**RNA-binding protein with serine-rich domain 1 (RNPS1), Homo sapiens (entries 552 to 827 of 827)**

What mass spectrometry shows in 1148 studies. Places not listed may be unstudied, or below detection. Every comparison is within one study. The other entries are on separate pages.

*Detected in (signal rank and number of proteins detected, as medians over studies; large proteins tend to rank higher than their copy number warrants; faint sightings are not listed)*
cardiac fibroblasts: #1800 of 3200 (2 studies, 1400 to 2200)
OKF6/TERT1 cells: #2100 of 4100 (1 study)
neutrophils: #1800 of 3100 (4 studies, 1700 to 2100)
RPTEC/TERT1 cells: #1900 of 3300 (2 studies, 1800 to 2000)
brain: #2400 of 5500 (2 studies, 1900 to 3000)
HBLAK cells: #1600 of 2400 (1 study)
bronchial epithelial cells (Homo sapiens with Severe acute respiratory syndrome-related coronavirus): #2400 of 5400 (1 study)
skull bone marrow: #2200 of 4300 (1 study)
liver: #2300 of 4900 (11 studies, middle half 1900 to 2600)
lymphoblastoid cells: #2000 of 3600 (2 studies, 1800 to 2300)
NALM-6 cells: #3000 of 8100 (1 study)
naive pluripotent stem cells: #2200 of 4300 (1 study)
OCI cells: #1800 of 2900 (1 study)
granulosa cells: #2100 of 4000 (4 studies, 1700 to 3000)
ME-1 cells: #2600 of 5800 (1 study)
GP2d cells: #2700 of 6200 (1 study)
T2 cells: #2300 of 4700 (1 study)
kidney tubular epithelial cells: #3300 of 9200 (1 study)
RPE1 cells: #2100 of 3800 (4 studies, 1300 to 3200)
PSN1 cells: #3200 of 8900 (1 study)
NCI-H1568 cells: #2900 of 7200 (1 study)
HFFF-TERT fibroblasts (Homo sapiens with Vaccinia virus): #2900 of 6900 (2 studies)
colon: #2300 of 4300 (5 studies, 1100 to 3100)
hepatocytes: #2500 of 5100 (3 studies, 2400 to 2900)
dermal microvascular endothelial cells: #2900 of 6700 (2 studies, 2800 to 3000)
pancreatic tumor: #3200 of 8200 (2 studies, 2700 to 3700)
HFFF-TERT fibroblasts: #3000 of 6900 (2 studies, 2900 to 3000)
foreskin fibroblasts: #2200 of 3900 (2 studies, 1700 to 2700)
bile duct: #2400 of 4600 (1 study)
exocrine pancreas parenchyma: #2800 of 5900 (1 study)
myocardium: #2800 of 6000 (1 study)
92-1 cells: #2000 of 2900 (1 study)
bronchial epithelial cells (Homo sapiens with Severe acute respiratory syndrome coronavirus 2): #2700 of 5400 (1 study)
CaOV3 cells: #2600 of 5000 (1 study)
ovarian clear cell carcinoma cells: #2800 of 6100 (1 study)
monocyte-derived mature dendritic cells (Homo sapiens with Human alphaherpesvirus 2): #2300 of 3800 (1 study)
blastocyst: #2800 of 5800 (1 study)
pancreatic stellate cells: #2400 of 4200 (1 study)
patient-derived tumoroids: #3000 of 6600 (1 study)
adrenal gland: #3100 of 6900 (2 studies, 2000 to 4100)
low-grade serous ovarian cancer cells: #2200 of 3400 (1 study)
internal thoracic artery endothelial cells: #2000 of 3000 (1 study)
iPSC-derived retinal pigment epithelium: #3200 of 7600 (1 study)
osteoblasts: #3100 of 7100 (1 study)
bone marrow mesenchymal stem cells: #2800 of 5500 (2 studies, 2400 to 3200)
paraganglioma: #2200 of 3500 (1 study)
ileum: #2200 of 3500 (1 study)
induced hepatocytes: #2900 of 5900 (1 study)
HGEK-16 gingival keratinocytes (Homo sapiens with Aggregatibacter actinomycetemcomitans): #2200 of 3300 (1 study)
SNU-423 cells: #3100 of 6600 (1 study)
UPMD2 cells: #2100 of 3200 (1 study)
SEM cells: #3400 of 8100 (1 study)
hepatocyte spheroids: #2200 of 3200 (1 study)
lung adenocarcinoma cells: #3200 of 7100 (2 studies)
left ventricle: #2900 of 5800 (2 studies, 2400 to 3400)
brainstem: #2400 of 4000 (1 study)
cerebral cortex: #2900 of 5500 (3 studies, 2500 to 4000)
cancer cell lines: #3200 of 6900 (2 studies, 3100 to 3400)
valve interstitial cells: #3400 of 7600 (1 study)
3D bone model: #2300 of 3300 (1 study)
A549-hACE2 cells: #3200 of 6700 (1 study)
coronary artery smooth muscle cells: #2400 of 3800 (1 study)
Caco-2 cells: #2900 of 5200 (5 studies, 1300 to 4600)
kidney tubules: #2800 of 5000 (1 study)
SaOS-2 cells: #3300 of 7000 (1 study)
fibroblasts (Homo sapiens with human cytomegalovirus): #3300 of 6600 (1 study)
A549-hACE2 cells (Homo sapiens with Severe acute respiratory syndrome coronavirus 2): #3300 of 6700 (1 study)
hepatic stellate cells: #3200 of 6400 (1 study)
MEL202 R625G-DEG cells: #3600 of 7900 (1 study)
HaCaT cells (Homo sapiens with Human alphaherpesvirus 1): #3300 of 6600 (1 study)
premotor cortex: #2500 of 3700 (1 study)
intestinal epithelial cell monolayers: #3000 of 5500 (1 study)
luminal progenitor cells: #3100 of 5800 (1 study)
Huh7 cells (Homo sapiens with SARS coronavirus): #3300 of 6500 (1 study)
microglia: #3500 of 7200 (1 study)
HFFF2 cells (Homo sapiens with Human betaherpesvirus 5): #3500 of 6800 (1 study)
colon mucosa: #2800 of 4200 (1 study)
pancreatic stroma: #3200 of 5300 (1 study)
stem cell-derived cerebral organoids: #3200 of 5600 (1 study)
kidney tubulointerstitium: #3600 of 6800 (1 study)
NCI-H929 cells: #4100 of 8500 (1 study)
iPSC-derived neuronal cells: #3900 of 7600 (1 study)
dental pulp stem cells: #3000 of 4400 (1 study)
tonsil: #3200 of 5000 (1 study)
embryoid bodies: #3900 of 7200 (1 study)
anterior lens capsule: #3400 of 5500 (1 study)
HFFF-TERT fibroblasts (Homo sapiens with Human betaherpesvirus 5): #4100 of 7800 (1 study)
cultured adipocytes: #3600 of 6000 (1 study)
KM12L4a cells: #3500 of 5600 (1 study)
temporal cortex: #3400 of 5300 (1 study)
bladder cancer cell lines: #3300 of 4900 (1 study)
THP-1 macrophages (Homo sapiens with Vaccinia virus): #4000 of 7200 (1 study)
retinal pigment epithelium: #4000 of 7100 (1 study)
entorhinal cortex: #3300 of 4800 (1 study)
HFFF2 cells: #3900 of 6700 (1 study)
fibroblasts (Homo sapiens with Human betaherpesvirus 5): #4000 of 6900 (1 study)
interventricular septum: #3600 of 5400 (1 study)
MCF7 and T47D cells: #4200 of 7400 (1 study)
prefrontal cortex: #4600 of 8500 (1 study)
renal proximal tubular epithelial cells (Homo sapiens with BK polyomavirus): #4400 of 7500 (1 study)
mammary xenograft tumor (Homo sapiens with Mus musculus): #4600 of 8100 (1 study)
renal proximal tubular epithelial cells: #4500 of 7500 (1 study)
testis: #4000 of 5700 (1 study)
urothelial cells (Homo sapiens with BK polyomavirus): #4600 of 7500 (1 study)
urothelial cells: #4800 of 7500 (1 study)
metastatic pancreatic ductal adenocarcinoma tumor: #4600 of 7000 (1 study)

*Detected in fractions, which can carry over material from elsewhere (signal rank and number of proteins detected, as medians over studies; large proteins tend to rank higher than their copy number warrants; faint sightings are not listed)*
HEK293 cells, exported nanoparticle-condensate complexes: #99 of 2500 (1 study)
U2OS cells, chromatin: #140 of 3600 (2 studies, 78 to 200)
HEK293 cells, polysome fractions 11-20: #120 of 2300 (1 study)
coronary artery endothelial cells, nucleus: #95 of 1200 (1 study)
HEK293 cells, polysome fractions 9-10: #170 of 2900 (1 study)
HEK293 cells, chromatin: #220 of 4500 (1 study)
SU-DHL-5 cells, chromatin: #210 of 3400 (1 study)
foreskin fibroblasts, nucleus: #240 of 4500 (1 study)
HAP1 cells, nucleus: #190 of 2400 (1 study)
REH cells, nucleus: #160 of 1400 (1 study)
HEK293F cells, nucleus: #320 of 5100 (1 study)
engineered vascular tissue, ECM-enriched extract (guanidine): #420 of 7800 (1 study)
MDA-MB-231 cells, nucleus: #330 of 4600 (1 study)
naive pluripotent stem cells, chromatin: #360 of 5600 (1 study)
SupT1 cells, virions (Homo sapiens with Human immunodeficiency virus 1): #110 of 370 (1 study)
KU812 cells, RNA-binding proteome: #230 of 1400 (1 study)
HEK293 cells, nucleus: #220 of 1200 (1 study)
HEK293 cells, nucleoplasm: #440 of 3700 (2 studies, 430 to 460)
kidney organoids, extracellular matrix: #440 of 3500 (1 study)
Huh7 cells, nucleus: #480 of 4200 (1 study)
kidney tubulointerstitium, extracellular matrix-enriched fraction: #300 of 1500 (1 study)
A549 cells, nucleus: #300 of 1500 (1 study)
Huh7 cells, polysomes (Homo sapiens with Poliovirus): #240 of 990 (1 study)
Huh7 cells, polysomes (Homo sapiens with Zika virus): #240 of 960 (1 study)
Jurkat cells, nucleus: #350 of 1900 (1 study)
SH-SY5Y cells, extracellular neuromelanin-like granules: #370 of 1900 (1 study)
HEK293F cells, sucrose cushion pellet: #390 of 2000 (1 study)
RPE1 cells, chromatin: #590 of 4600 (1 study)
Huh7 cells, polysomes (Homo sapiens with Dengue virus): #260 of 880 (1 study)
Huh7 cells, polysomes: #280 of 990 (1 study)
KBM-7 cells, chromatin: #540 of 3200 (1 study)
U2OS cells, nucleus: #470 of 2300 (2 studies, 230 to 710)
IMR-90 cells, insoluble fraction: #830 of 7300 (1 study)
HCT116 cells, nucleus: #560 of 3100 (2 studies, 230 to 880)
frontal cortex, sarkosyl-insoluble fraction: #490 of 2100 (1 study)
rhabdomyosarcoma cells, membranes: #710 of 4500 (1 study)
U2OS cells, microtubule-enriched residue: #610 of 2800 (1 study)
BEAS-2B cells, nucleus: #710 of 3600 (1 study)
fetal cortex cerebroids, cellular CHAPS-soluble fraction: #630 of 2700 (1 study)
iPSC-derived cardiac fibroblast matrix, decellularized extracellular matrix: #930 of 5700 (1 study)
NGP cells, plasma membrane: #970 of 5500 (1 study)
T128 cells, cell surface: #720 of 2800 (1 study)
HEK293F cells, microsomes: #890 of 3500 (1 study)
NLF cells, plasma membrane: #1000 of 4300 (1 study)
virions (Zaire ebolavirus with Homo sapiens): #900 of 3300 (1 study)
BLaER1 cells, chromatin: #1100 of 4800 (1 study)
16HBE14o- cells, microvesicles: #1000 of 3800 (1 study)
engineered vascular tissue, soluble extract: #1600 of 8100 (1 study)
glioblastoma cells, mitochondria-associated membranes: #1600 of 7500 (1 study)

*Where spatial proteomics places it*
nucleus: U2OS cells, NCI-H1568 cells, NCI-H1975 cells, NCI-H2009 cells, NCI-H727 cells, HEK293 cells, SGBS preadipocytes, THP-1 cells, CFBE41o- cells
nucleus, including nucleolus: HCC827 cells, MCF7 cells, NCI-H322 cells, U251 cells

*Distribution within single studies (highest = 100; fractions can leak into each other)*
HCC2157 cells 100, HCC1599 cells 40, SUM185PE cells 35, BT-549 cells 33, down to MDA-MB-231 cells 24
SET-2 cells 100, UT-7 cells 80, NB4 cells 74, HEL92.1.7 cells 72, down to HL-60 cells 36
induced pluripotent stem cells 100, iPSC-derived endothelial cells 35, HUVEC 26
fractions of trophectoderm stem cells: nanovesicles 100, whole 61
Jurkat cells 100, HEK293T cells 99, SK-N-AS cells 69, CAL-33 cells 33
Jurkat cells 100, K562 cells 88, NCI-H2030 cells 72, MCF7 cells 72, down to NCI-H1975 cells 49
SW1990 cells 100, AsPC-1 cells 55, MIA PaCa-2 cells 30, Panc 10.05 cells 26, down to HPAC cells 11
astrocytes membranes 100, GIN28 cells membranes 28, GIN8 cells membranes 21
IGROV1 cells 100, A2780 cells 83, KURAMOCHI cells 81, JHOC-5 cells 67, down to CaOV3 cells 42
fractions of neural stem cells: nucleus 100, whole 15, cytosol 14

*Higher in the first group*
ITM2B knockdown vs control, in migrasomes purified from human 786-O renal carcinoma cells: 2.1-fold (n=3)
Alzheimer's disease vs age-matched controls, in angular gyrus of human brain, sarkosyl-insoluble fraction: 3-fold (n=44)
HIV-1 and SARS-CoV-2 co-infection vs mock, in primary human brain astrocytes cultured from healthy cortical tissue: 1.4-fold (n=3)
ARDS vs healthy control, in sorted CD14++CD16- classical blood monocytes of adults: 1.9-fold (n=4)
triple-negative breast tumor vs matched adjacent non-tumor tissue, in surgically resected breast tissue from patients with triple-negative breast cancer: 1.9-fold (n=9)
colorectal cancer tumor vs adjacent normal tissue, in colon tissue from colorectal cancer patients: 1.9-fold (n=45)
colorectal adenocarcinoma vs matched benign colonic mucosa, in colorectal adenocarcinoma tissue of colorectal cancer patients vs colonic mucosa of colorectal cancer patients: 1.6-fold (n=15)
invasive carcinoma vs FOXJ1-negative epithelium, in laser-microdissected epithelial cells from human fallopian tube lesions and high-grade serous carcinoma: 1.6-fold (n=6)
MLN4924 vs DMSO in complete medium, in human HEK293T cells: 1.6-fold (n=4)
MERS-CoV infection (24 h) vs mock, in human Huh7 hepatoma cells: 1.4-fold (n=3)
poliovirus (3 h) vs mock, in polysomes isolated from human Huh7 cells: 2.2-fold (n=3)
poliovirus (4 h) vs mock, in polysomes isolated from human Huh7 cells: 2.8-fold (n=3)
Zika virus infection vs mock, in empty-vector control cells, in human Huh7.5 hepatoma cells transduced with lentivirus: 1.7-fold (n=4)
Ngn2-induced neurons (18 days) vs hiPSCs, in human hiPSC-derived Ngn2-induced neurons vs human hiPSCs: 1.6-fold (n=2)
iPSC 201B7 vs parental dermal fibroblasts, in human induced pluripotent stem cells 201B7 vs human dermal fibroblasts HDF1388 in culture: 1.9-fold (n=3)
JC polyomavirus infection (day 21) vs mock infection, in small extracellular vesicles from the supernatant of human iPSC-derived astrocytes: 3.9-fold (n=4)
day 5 vs day 0 of doxycycline-induced NGN3 differentiation, in human NGN3-inducible iPSC-derived neurons (NGN3m line) differentiated in culture: 1.7-fold (n=3)
day 7 of differentiation vs day 0 iPSCs, in human Ff-I01 iPSCs differentiated into hepatocyte-like cells in 2D culture: 1.6-fold (n=3)
activation for 6 h vs unstimulated, in human Jurkat T cells: 1.7-fold (n=3)
hepatocellular carcinoma tumor vs adjacent non-tumor tissue, in liver tissue from patients with hepatocellular carcinoma: 1.5-fold (n=124)
hepatocellular carcinoma tumor vs adjacent non-tumorous liver, in immune cell-depleted cell pellets (tumor, hepatocyte and stromal cells) from liver tissue of patients with hepatocellular carcinoma: 1.7-fold (n=29)
IFNγ (250 U/ml, 48 h) vs untreated, in human MD55A3 melanoma cells: 2.9-fold (n=2)
acinar cell carcinoma vs normal, in formalin-fixed paraffin-embedded pancreas tissue from people: 1.6-fold (n=9)
pancreatoblastoma vs normal, in formalin-fixed paraffin-embedded pancreas tissue from people: 2.5-fold (n=9)
10 µM TBBPA vs DMSO (8 days), in in vitro differentiated human SGBS adipocytes: 1.7-fold (n=4)
ST8Sia2 siRNA silencing vs transfection reagent alone, both infected with T. cruzi, in human SH-SY5Y neuroblastoma cells infected with Trypanosoma cruzi: 2.1-fold (n=3)
synovial sarcoma vs undifferentiated pleomorphic sarcoma, in formalin-fixed paraffin-embedded soft tissue sarcoma tumours from patients: 2.4-fold (n=8)
oxaliplatin vs untreated, both with OGT knockdown, in human SW620 colorectal cancer cells: 6.2-fold (n=3)
early-onset Alzheimer's disease vs age-matched cognitively unimpaired younger controls, in post-mortem middle temporal lobe grey matter from human donors: 1.5-fold (n=11)
reconditioning with whole blood vs decellularized, in tissue-engineered human veins: 1.5-fold (n=15)

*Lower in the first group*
22Rv1 prostate cancer cells vs benign RWPE-1 cells, both in MEM, in human 22Rv1 prostate cancer cells vs human RWPE-1 benign prostate epithelial cells: 2.1-fold (n=3)
bleomycin (60 ug/mL, 72 h) vs DMSO control, in human A549 lung adenocarcinoma cells: 1.6-fold (n=5)
SARS-CoV-2 infection (24 h) vs mock, in human Calu-3 cells: 1.4-fold (n=3)
TWS119 (7 µmol/L) vs DMSO, in chronically stimulated human primary CD8+ T cells expanded in culture: 1.8-fold (n=3)
14 days of differentiation (PBS) vs undifferentiated, in human neural stem cells differentiated in culture for 14 days vs human neural stem cells in culture: 1.8-fold (n=3)
E326K GCase overexpression vs empty vector, in human Flp-In T-REx HEK293 cells inducibly expressing V5-FLAG-tagged GCase or empty vector: 1.3-fold (n=2)
ATP5MG-tFT vs ILE-Deg-tFT expression, in human HEK293 Flp-In T-REx cells: 2.1-fold (n=4)
TSPAN3 overexpression vs CD63 overexpression, in extracellular vesicles from human HEK-293T cells: 1.7-fold (n=3)
cysteine-free medium vs complete medium (24 h), in human HEK293T cells: 2-fold (n=4)
day 12 of hepatogenic differentiation vs day 0 undifferentiated, in human induced pluripotent stem cells undergoing hepatogenic differentiation: 2.1-fold (n=4)
day 12 of HC3X differentiation vs day 0 undifferentiated, in human induced pluripotent stem cells undergoing hepatogenic differentiation: 2.8-fold (n=4)
day 20 of HC3X differentiation vs day 0 undifferentiated, in human induced pluripotent stem cells undergoing hepatogenic differentiation: 2.9-fold (n=4)
testosterone, follistatin and myokine cocktail combined vs untreated, in human embryonic stem cell-derived skeletal muscle myotubes (GENEA016 line) differentiated in culture: 1.6-fold (n=3)
SARS-CoV infection (48 h) vs mock, in human Huh7 hepatoma cells: 1.6-fold (n=3)
day 1 vs day 0 of neuronal differentiation, in H9 human embryonic stem cells differentiating into induced neurons by NGN2 induction: 2-fold (n=2)
day 2 vs day 0 of neuronal differentiation, in H9 human embryonic stem cells differentiating into induced neurons by NGN2 induction: 2.1-fold (n=2)
day 4 vs day 0 of neuronal differentiation, in H9 human embryonic stem cells differentiating into induced neurons by NGN2 induction: 1.9-fold (n=2)
day 6 vs day 0 of neuronal differentiation, in H9 human embryonic stem cells differentiating into induced neurons by NGN2 induction: 1.7-fold (n=2); this study has 3 more such comparisons
day 60 vs day 5 of maturation, cTnC D65A mutant, in human iPSC-derived cardiomyocytes: 8-fold (n=3)
iPSC-derived endothelial cells (day 21) vs undifferentiated iPSCs, in human iPSC-derived endothelial cells vs human induced pluripotent stem cells: 2.6-fold (n=3)
day 21 of differentiation vs day 0 iPSCs, in human Ff-I01 iPSCs differentiated into hepatocyte-like cells in 2D culture: 1.6-fold (n=3)
heat shock (0 h recovery) vs mock shock, in NP-40-soluble proteins of human K562 cells: 1.4-fold (n=3)
heat shock (1 h recovery) vs mock shock, in NP-40-soluble proteins of human K562 cells: 1.3-fold (n=3)
heat shock (3 h recovery) vs mock shock, in NP-40-soluble proteins of human K562 cells: 1.4-fold (n=3)
MYLIP knockdown vs non-targeting control, in lysosomes isolated by Lyso-IP from human K562 CRISPRi cells (total lysosomal extract): 1.4-fold (n=3)
ATP6V1E1 knockdown vs non-targeting control, in lysosomes isolated by Lyso-IP from human K562 CRISPRi cells (total lysosomal extract): 2.1-fold (n=3)
LNCaP prostate cancer cells vs benign RWPE-1 cells, both in MEM, in human LNCaP prostate cancer cells vs human RWPE-1 benign prostate epithelial cells: 2.6-fold (n=3)
3T3-L1A-derived extracellular vesicles (2 µg/ml, 48 h) vs untreated, in human MCF-7 breast cancer cells: 2.3-fold (n=9)
palbociclib (7 days) vs DMSO, in serum-containing medium, in human MDA-MB-231 breast cancer cells: 1.7-fold (n=2)
palbociclib (7 days) vs DMSO, serum-free medium for the last 24 h, in human MDA-MB-231 breast cancer cells: 1.5-fold (n=3)
radioresistant vs parental (radiosensitive), in human MDA-MB-231 triple-negative breast cancer cells: 1.7-fold (n=3)
COX4I1 sgRNA vs control sgRNA, in mitochondria isolated from human MOLM-13 Cas9-expressing leukemia cells: 1.6-fold (n=3)
3D neurosphere culture vs 2D monolayer culture, in iPSC-derived neural stem cells from human donors: 1.3-fold (n=5)
PC3 prostate cancer cells vs benign RWPE-1 cells, both in MEM, in human PC3 prostate cancer cells vs human RWPE-1 benign prostate epithelial cells: 3.1-fold (n=3)
day 8 vs day 0 of neuronal induction, 2D culture, in human ReNcell neural stem cells differentiated into neurons: 1.5-fold (n=2)
day 18 vs day 0 of neuronal induction, 2D culture, in human ReNcell neural stem cells differentiated into neurons: 1.9-fold (n=2)
retinoic acid in 10% FBS for 6 days vs undifferentiated, in human SH-SY5Y neuroblastoma cells: 1.7-fold (n=3)
retinoic acid then retinoic acid plus TPA in 10% FBS for 6 days vs undifferentiated, in human SH-SY5Y neuroblastoma cells: 1.6-fold (n=3)
retinoic acid in 3% FBS for 6 days vs undifferentiated, in human SH-SY5Y neuroblastoma cells: 1.7-fold (n=3)
aging vs control, in human WI-38 fibroblast cells: 1.9-fold

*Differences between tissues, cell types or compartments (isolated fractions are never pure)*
embryonal carcinoma cells vs foreskin fibroblasts, in Homo sapiens: 1.8-fold higher (n=3)
nucleus vs cytosol, resting cells, in Homo sapiens CD4+ T cells: 10-fold higher (n=3)
nucleus vs cytoplasm in mock-infected cells, in Homo sapiens cultured cells: 27-fold higher (n=4)
foreskin fibroblasts vs H9 embryonic stem cells, in Homo sapiens: 1.6-fold lower (n=3)
foreskin fibroblasts vs HS980 embryonic stem cells, in Homo sapiens: 1.4-fold lower (n=3)
nuclear vs cytoplasmic fraction, mock-infected, in Homo sapiens foreskin fibroblasts: 65-fold higher (n=3)
nuclear fraction vs cytoplasmic fraction, in Homo sapiens HEK293F cells: 66-fold higher (n=4)
HLE cells vs PH5CH hepatocytes, in Homo sapiens: 1.6-fold lower (n=3)
HUVECs vs iPSCs, in Homo sapiens: 3.1-fold lower (n=3)
neurites vs somata, wild-type ZNF804A, in Homo sapiens iPSC-derived cortical neurons: 1.7-fold lower (n=5)
KURAMOCHI vs CAOV3 cells, in Homo sapiens: 1.8-fold higher (n=6)
MoVes vs small EVs, in extracellular vesicles from human MDA-MB-231 breast cancer cells: 8.3-fold lower (n=3)
nucleus vs whole cell input, in human neural stem cells: 6.4-fold higher (n=4)
nucleus vs cytosol, in human neural stem cells: 6.9-fold higher (n=4)
skull vs pelvis, in Homo sapiens: 1.5-fold lower (n=15)
small membrane-bound remnants vs cell lysate, in human SW620 colorectal cancer cells: 3.7-fold lower (n=3)

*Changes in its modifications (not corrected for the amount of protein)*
K38 acetylation (Q15287): HDAC3 knockout with catalytically inactive HDAC3 vs wild type, in human HAP1 cells: 1.5-fold higher (n=3)
K55 acetylation (Q15287): HDAC3 knockout with catalytically inactive HDAC3 vs wild type, in human HAP1 cells: 1.5-fold higher (n=3)
S125 phosphorylation (Q15287): z-VAD-FMK added to carfilzomib vs carfilzomib alone, in human MM.1S multiple myeloma cells: 4.9-fold lower (n=3)
S139 and/or S141 phosphorylation (Q15287): activation for 18 h vs unstimulated, in human Jurkat T cells: 1.9-fold lower (n=3)
S155 phosphorylation (Q15287): okadaic acid vs untreated, in human retinal pigment epithelial cells: 1.4-fold lower (n=3)
S157 phosphorylation (Q15287): okadaic acid vs untreated, in human retinal pigment epithelial cells: 1.4-fold lower (n=3)
S157 phosphorylation (Q15287): SCF (8 min) vs untreated, in human skin-derived mast cells cultured from skin: quantified only in SCF 8 min (n=3)
S251 phosphorylation (Q15287): z-VAD-FMK added to carfilzomib vs carfilzomib alone, in human MM.1S multiple myeloma cells: 1.6-fold lower (n=3)
S251 phosphorylation (Q15287): okadaic acid vs untreated, in human retinal pigment epithelial cells: 1.3-fold lower (n=3)
S251 phosphorylation (Q15287): VRK1 knockdown vs control siRNA, both treated with 200 uM H2O2 for 30 min, in nuclear fraction of human U2OS osteosarcoma cells: 11-fold lower (n=2)
S266 phosphorylation (Q15287): z-VAD-FMK added to carfilzomib vs carfilzomib alone, in human MM.1S multiple myeloma cells: 1.8-fold lower (n=3)
S266 phosphorylation (Q15287): vvDD-IL2 vaccinia virus infection vs mock, in human PANC-1 pancreatic carcinoma cells: 1.5-fold higher (n=4)
S27 phosphorylation (Q15287): MRTX1257 (24 h) vs DMSO, in human MIA PaCa-2 pancreatic cancer cells: 2.6-fold higher (n=4)
S4 phosphorylation (Q15287): 30 min anti-IgM stimulation vs unstimulated, both with DMSO solvent, in human BL-2 Burkitt lymphoma cells: 1.6-fold lower (n=2)
S4 phosphorylation (Q15287): copanlisib plus subasumstat (24 h) vs vehicle control (24 h), in human pancreatic ductal adenocarcinoma cells: 1.7-fold lower (n=3)
S4 phosphorylation (Q15287): DYRK1A(WT)-SFB overexpression vs parental, in human RPE-1 retinal pigment epithelial cells: 1.7-fold lower (n=4)
S4 phosphorylation (Q15287): kinase-dead DYRK1A(K188R)-SFB vs wild-type DYRK1A-SFB overexpression, in human RPE-1 retinal pigment epithelial cells: 1.3-fold higher (n=4)
S52 phosphorylation (Q15287): vvDD-IL2 vaccinia virus infection vs mock, in human PANC-1 pancreatic carcinoma cells: 1.4-fold higher (n=4)
S67 phosphorylation (Q15287): 1 day vs 0 min of differentiation, in human pluripotent stem cells differentiating into cerebral organoids: 2.3-fold lower (n=4)
S67 phosphorylation (Q15287): 4 days vs 0 min of differentiation, in human pluripotent stem cells differentiating into cerebral organoids: 2.8-fold lower (n=4)
S67 phosphorylation (Q15287): 8 days vs 0 min of differentiation, in human pluripotent stem cells differentiating into cerebral organoids: 3.1-fold lower (n=4)
T161 phosphorylation (Q15287): USP7 inhibitor (4 h) vs untreated, in human retinal pigment epithelial cells: 1.3-fold lower (n=2)
T161 phosphorylation (Q15287): okadaic acid vs untreated, in human retinal pigment epithelial cells: 1.6-fold lower (n=3)